Pseudomonas aeruginosa PA2607 (Sulfurtransferase complex subunit TusB)

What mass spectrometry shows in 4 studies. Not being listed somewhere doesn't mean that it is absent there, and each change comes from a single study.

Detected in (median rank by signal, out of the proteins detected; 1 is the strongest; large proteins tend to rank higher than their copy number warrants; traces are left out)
- cultured cells: rank 2400 of 3800 (3 studies, 660 to 2400)

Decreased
- Pseudomonas aeruginosa clinical isolate LESB58 grown in cation-adjusted Mueller-Hinton broth | carbenicillin (4 h) vs untreated 4 h control | 2.2x (n=4)
- Pseudomonas aeruginosa cultured in LB medium to early stationary phase | oxaborole-resistant mutant 11 vs wild type | 1.9x (n=4)